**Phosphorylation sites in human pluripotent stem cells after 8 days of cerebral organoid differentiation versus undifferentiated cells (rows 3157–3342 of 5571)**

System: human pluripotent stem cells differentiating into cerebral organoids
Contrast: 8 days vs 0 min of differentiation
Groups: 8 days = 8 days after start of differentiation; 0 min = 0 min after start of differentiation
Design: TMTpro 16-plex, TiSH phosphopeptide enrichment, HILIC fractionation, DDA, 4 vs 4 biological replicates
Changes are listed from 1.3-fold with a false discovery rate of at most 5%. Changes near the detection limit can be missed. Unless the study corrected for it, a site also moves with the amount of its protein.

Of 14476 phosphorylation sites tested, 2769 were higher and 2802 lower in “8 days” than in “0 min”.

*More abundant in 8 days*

| Gene | Site | Accession | Factor | Same direction in |
| --- | --- | --- | --- | --- |
| KIF21A | S1231 | Q7Z4S6 | 1.6x | 3/3 |
| PIKFYVE | S307 | Q9Y2I7 | 1.6x | 2/2 |
| ZBTB34 | S463 | Q8NCN2 | 1.6x | 3/3 |
| EPB41 | S104 | P11171 | 1.6x | 4/4 |
| LDB1 | S323 | Q86U70 | 1.6x | 3/3 |
| SREK1 | S442 | Q8WXA9 | 1.6x | 4/4 |
| MAP1B | S1653 | P46821 | 1.6x | 4/4 |
| CROCC | S1619 | Q5TZA2 | 1.6x | 2/2 |
| H2AX | Y143 | P16104 | 1.6x | 2/2 |
| ARMCX3 | S110 | Q9UH62 | 1.6x | 4/4 |
| KLC4 | S519 | Q9NSK0 | 1.6x | 3/3 |
| BORCS6 | T196 | Q96GS4 | 1.6x | 4/4 |
| EPB41L1 | S650 | Q9H4G0 | 1.6x | 4/4 |
| NSFL1C | S114 | Q9UNZ2 | 1.6x | 4/4 |
| DOCK7 | S1430 | Q96N67 | 1.6x | 4/4 |
| NFATC1 | S887 | O95644 | 1.6x | 4/4 |
| VGLL4 | S149 | Q14135 | 1.6x | 4/4 |
| MARCKS | S145 | P29966 | 1.6x | 4/4 |
| NCOR1 | T1522 | O75376 | 1.6x | 4/4 |
| HDAC6 | S22 | Q9UBN7 | 1.6x | 4/4 |
| HNRNPUL2 | S226 | Q1KMD3 | 1.6x | 4/4 |
| PTPN13 | S294 | Q12923 | 1.6x | 2/2 |
| ZNF608 | S627 | Q9ULD9 | 1.6x | 4/4 |
| MICALL1 | S640 | Q8N3F8 | 1.6x | 4/4 |
| JUP | S665 | P14923 | 1.6x | 4/4 |
| CENPA | S19 | P49450 | 1.6x | 4/4 |
| APC | S2449 | P25054 | 1.6x | 4/4 |
| MEF2A | S408 | Q02078 | 1.6x | 2/2 |
| RBM12B | S839 | Q8IXT5 | 1.6x | 3/3 |
| PHC3 | S272 | Q8NDX5 | 1.6x | 3/3 |
| CRTC1 | S113 | Q6UUV9 | 1.6x | 4/4 |
| SCARF2 | S651 | Q96GP6 | 1.6x | 2/2 |
| MPRIP | S619 | Q6WCQ1 | 1.6x | 2/2 |
| SPATS2L | S518 | Q9NUQ6 | 1.6x | 3/3 |
| INTS1 | S1318 | Q8N201 | 1.6x | 4/4 |
| ERRFI1 | S251 | Q9UJM3 | 1.6x | 4/4 |
| KLC4 | S565 | Q9NSK0 | 1.6x | 3/3 |
| ZNF609 | S804 | O15014 | 1.6x | 4/4 |
| WDR77 | T5 | Q9BQA1 | 1.6x | 4/4 |
| PLEKHA4 | S164 | Q9H4M7 | 1.6x | 4/4 |
| MACF1 | S280 | Q9UPN3-2 | 1.6x | 4/4 |
| RSRC2 | S94 | Q7L4I2 | 1.6x | 3/3 |
| ACTR10 | S414 | Q9NZ32 | 1.6x | 4/4 |
| TP53BP1 | S765 | Q12888 | 1.6x | 3/3 |
| KDM4B | T1065 | O94953 | 1.6x | 3/3 |
| GPRIN1 | S64 | Q7Z2K8 | 1.6x | 3/3 |
| ARFGAP2 | S240 | Q8N6H7 | 1.6x | 4/4 |
| SRSF9 | S211 | Q13242 | 1.6x | 4/4 |
| PLEKHA4 | S194 | Q9H4M7 | 1.6x | 4/4 |
| CDC42EP1 | S192 | Q00587 | 1.6x | 3/3 |
| LUZP1 | S995 | Q86V48 | 1.6x | 3/3 |
| PAK3 | S186 | O75914 | 1.6x | 3/3 |
| WAPL | S221 | Q7Z5K2 | 1.6x | 4/4 |
| ARHGEF12 | S1389 | Q9NZN5 | 1.6x | 3/3 |
| TMEM200A | S397 | Q86VY9 | 1.6x | 3/3 |
| KHNYN | S10 | O15037 | 1.6x | 4/4 |
| AFDN | S424 | P55196 | 1.6x | 4/4 |
| TEX2 | T197 | A0A087WVA8 | 1.6x | 2/2 |
| NCOA5 | S378 | Q9HCD5 | 1.6x | 3/3 |
| EML3 | S177 | Q32P44 | 1.6x | 2/2 |
| MYL12A | S19 | P19105 | 1.6x | 4/4 |
| SH3BP5L | S362 | Q7L8J4 | 1.6x | 4/4 |
| RANBP2 | T1513 | P49792 | 1.6x | 3/3 |
| EPB41L2 | S87 | O43491 | 1.6x | 4/4 |
| DCP1A | S62 | Q9NPI6 | 1.6x | 2/2 |
| PRRC2A | S456 | P48634 | 1.6x | 3/3 |
| NCOR1 | S999 | O75376 | 1.6x | 4/4 |
| IQSEC1 | S417 | Q6DN90 | 1.6x | 4/4 |
| CHAMP1 | S427 | Q96JM3 | 1.6x | 4/4 |
| TP53BP1 | T1056 | Q12888 | 1.6x | 4/4 |
| DOCK7 | S946 | Q96N67 | 1.6x | 3/3 |
| DNPH1 | S12 | O43598 | 1.6x | 3/3 |
| MEX3B | T273 | Q6ZN04 | 1.6x | 2/2 |
| ANP32A | S77 | P39687 | 1.6x | 2/2 |
| MDC1 | T1608 | Q14676 | 1.6x | 2/2 |
| NCOA2 | S698 | Q15596 | 1.6x | 2/2 |
| MTMR10 | S751 | Q9NXD2 | 1.6x | 3/3 |
| RBM12B | S591 | Q8IXT5 | 1.6x | 4/4 |
| METTL1 | S27 | Q9UBP6 | 1.6x | 3/3 |
| ACIN1 | S365 | Q9UKV3 | 1.6x | 4/4 |
| PPFIA1 | S242 | Q13136 | 1.6x | 2/2 |
| CEP170 | S838 | Q5SW79 | 1.6x | 4/4 |
| DDX59 | S160 | Q5T1V6 | 1.6x | 2/2 |
| GPRIN1 | S452 | Q7Z2K8 | 1.6x | 4/4 |
| TP53BP1 | S500 | Q12888 | 1.6x | 4/4 |
| HMGN3 | S6 | Q15651 | 1.6x | 4/4 |
| MYH11 | S1065 | P35749 | 1.6x | 2/2 |
| ZBTB26 | S145 | Q9HCK0 | 1.6x | 2/2 |
| TCF12 | S98 | Q99081 | 1.6x | 2/2 |
| AKAP13 | S2498 | Q12802 | 1.6x | 2/2 |
| SRSF12 | S234 | Q8WXF0 | 1.6x | 4/4 |
| PPIP5K2 | S38 | O43314 | 1.6x | 4/4 |
| RASA2 | S598 | A0A0A0MSJ9 | 1.6x | 3/3 |

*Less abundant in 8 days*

| Gene | Site | Accession | Factor | Same direction in |
| --- | --- | --- | --- | --- |
| AKAP1 | T533 | Q92667 | 1.6x | 3/3 |
| SHISA3 | S154 | A0PJX4 | 1.6x | 2/2 |
| DUT | S243 | P33316 | 1.6x | 3/3 |
| PALM2AKAP2 | S979 | Q9Y2D5 | 1.6x | 4/4 |
| SRRM2 | S510 | Q9UQ35 | 1.6x | 4/4 |
| AFDN | S1328 | P55196 | 1.6x | 4/4 |
| ESF1 | S198 | Q9H501 | 1.6x | 4/4 |
| NASP | S299 | P49321 | 1.6x | 4/4 |
| TJP3 | S591 | O95049 | 1.6x | 4/4 |
| ZMYND8 | T404 | Q9ULU4 | 1.6x | 3/3 |
| PTPN14 | S512 | Q15678 | 1.6x | 3/3 |
| LIMCH1 | S231 | Q9UPQ0 | 1.6x | 4/4 |
| WNK3 | S49 | A0A087WYK2 | 1.6x | 4/4 |
| KPNA2 | T61 | P52292 | 1.6x | 4/4 |
| RIF1 | S1608 | Q5UIP0 | 1.6x | 3/3 |
| SLC29A1 | S271 | Q99808 | 1.6x | 3/3 |
| LSR | S579 | Q86X29 | 1.6x | 4/4 |
| NOM1 | S139 | Q5C9Z4 | 1.6x | 4/4 |
| LIG1 | S51 | P18858 | 1.6x | 4/4 |
| LURAP1 | S213 | Q96LR2 | 1.6x | 4/4 |
| STK26 | S4 | Q9P289 | 1.6x | 4/4 |
| ZNF202 | S466 | O95125 | 1.6x | 4/4 |
| MCM3 | T674 | P25205 | 1.6x | 4/4 |
| PTPN14 | S620 | Q15678 | 1.6x | 4/4 |
| NUFIP2 | S629 | Q7Z417 | 1.6x | 4/4 |
| PEBP1 | T42 | P30086 | 1.6x | 4/4 |
| FEZ1 | S58 | Q99689 | 1.6x | 4/4 |
| SART3 | S8 | Q15020 | 1.6x | 3/3 |
| MKI67 | S2638 | P46013 | 1.6x | 4/4 |
| NCOA7 | T358 | Q8NI08 | 1.6x | 2/2 |
| PYM1 | S6 | Q9BRP8 | 1.6x | 4/4 |
| ATRX | S598 | P46100 | 1.6x | 4/4 |
| MYBBP1A | S1308 | Q9BQG0 | 1.6x | 2/2 |
| MAGI1 | S1283 | Q96QZ7 | 1.6x | 3/3 |
| KIAA1468 | S180 | A0A2R8Y566 | 1.6x | 3/3 |
| RANBP10 | S369 | A0A0D9SEU5 | 1.6x | 3/3 |
| PKMYT1 | S40 | Q99640 | 1.6x | 4/4 |
| NMD3 | T470 | Q96D46 | 1.6x | 4/4 |
| TCOF1 | S1376 | Q13428 | 1.6x | 4/4 |
| TDRD3 | S535 | Q9H7E2 | 1.6x | 4/4 |
| SRRM2 | S799 | Q9UQ35 | 1.6x | 4/4 |
| FAM169A | S399 | Q9Y6X4 | 1.6x | 4/4 |
| ECT2 | T359 | Q9H8V3 | 1.6x | 4/4 |
| TICRR | S923 | Q7Z2Z1 | 1.6x | 4/4 |
| TOP2A | S1491 | P11388 | 1.6x | 4/4 |
| PHF13 | S127 | Q86YI8 | 1.6x | 4/4 |
| HMGA1 | S44 | P17096 | 1.6x | 4/4 |
| TJP1 | S1278 | Q07157 | 1.6x | 3/3 |
| ZNF532 | S456 | Q9HCE3 | 1.6x | 4/4 |
| GOLGB1 | S138 | Q14789 | 1.6x | 2/2 |
| DNAJA1 | S335 | P31689 | 1.6x | 4/4 |
| SH3BP4 | S44 | Q9P0V3 | 1.6x | 4/4 |
| TRIP4 | S142 | Q15650 | 1.6x | 4/4 |
| GOLM1 | S360 | Q8NBJ4 | 1.6x | 4/4 |
| VIMP | S117 | A0A182DWI4 | 1.6x | 3/3 |
| MARVELD2 | S161 | Q8N4S9 | 1.6x | 4/4 |
| DST | S2553 | Q03001 | 1.6x | 2/2 |
| TAF1D | S234 | Q9H5J8 | 1.6x | 3/3 |
| PATZ1 | S378 | Q9HBE1 | 1.6x | 4/4 |
| ZFHX2 | T946 | Q9C0A1 | 1.6x | 4/4 |
| MCM10 | S548 | Q7L590 | 1.6x | 3/3 |
| TCEA1 | S114 | A0A1W2PPZ5 | 1.6x | 2/2 |
| NET1 | S21 | Q7Z628 | 1.6x | 4/4 |
| PHF20 | S488 | Q9BVI0 | 1.6x | 4/4 |
| MCM3 | S711 | P25205 | 1.6x | 3/3 |
| KRTCAP3 | S214 | Q53RY4 | 1.6x | 4/4 |
| PABPC1L2A | S181 and/or T182 and/or S183 | Q5JQF8 | 1.6x | 2/2 |
| NAA38 | S29 | Q9BRA0 | 1.6x | 4/4 |
| ORC1 | T230 | Q13415 | 1.6x | 3/3 |
| ERCC6L | S807 | Q2NKX8 | 1.6x | 4/4 |
| ZC3H14 | S135 | Q6PJT7 | 1.6x | 3/3 |
| NPM1 | S125 | P06748 | 1.6x | 4/4 |
| MYH9 | T1151 | P35579 | 1.6x | 2/2 |
| GIGYF1 | S230 | O75420 | 1.6x | 4/4 |
| LAD1 | S64 | O00515 | 1.6x | 2/2 |
| SEMA6A | S924 | Q9H2E6 | 1.6x | 4/4 |
| SPG21 | S304 | Q9NZD8 | 1.6x | 3/3 |
| LSR | S643 | Q86X29 | 1.6x | 3/3 |
| FTSJ3 | S584 | Q8IY81 | 1.6x | 4/4 |
| FAM133B | S246 | Q5BKY9 | 1.6x | 4/4 |
| RANBP2 | T1144 | P49792 | 1.6x | 4/4 |
| SOWAHD | S38 | A6NJG2 | 1.6x | 2/2 |
| NIBAN2 | S692 | Q96TA1 | 1.6x | 4/4 |
| BCOR | S1139 | Q6W2J9 | 1.6x | 3/3 |
| MKI67 | S2828 | P46013 | 1.6x | 4/4 |
| ING5 | S118 | Q8WYH8 | 1.6x | 4/4 |
| ZNF691 | S184 | Q5VV52 | 1.6x | 2/2 |
| HELB | S1058 | Q8NG08 | 1.6x | 4/4 |
| ATF6 | T166 | P18850 | 1.6x | 3/3 |
| PARP2 | S33 | Q9UGN5 | 1.6x | 4/4 |
| TRIM71 | S187 | Q2Q1W2 | 1.6x | 4/4 |
| MAP4K4 | S715 | O95819 | 1.6x | 3/3 |
| NACC1 | T491 | Q96RE7 | 1.6x | 3/3 |